**pdxS – Pyridoxal 5'-phosphate synthase subunit PdxS, Francisella tularensis**

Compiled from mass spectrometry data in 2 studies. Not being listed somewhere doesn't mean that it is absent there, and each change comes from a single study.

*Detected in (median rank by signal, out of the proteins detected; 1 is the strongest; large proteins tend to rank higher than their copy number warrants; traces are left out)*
  cultured cells  rank 93 of 1300 (1 study)

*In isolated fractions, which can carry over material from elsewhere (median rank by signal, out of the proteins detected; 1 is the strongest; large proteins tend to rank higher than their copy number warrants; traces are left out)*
  cultured cells, membranes  rank 320 of 1100 (1 study)

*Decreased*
  membrane-enriched fraction of Francisella tularensis subsp. novicida U112 cultures | lpxD1 null mutant vs wild type, both at 18 °C | 2.7× (n=3)
  membrane-enriched fraction of Francisella tularensis subsp. novicida U112 cultures | lpxL null mutant vs wild type, both at 21 °C | 1.9× (n=3)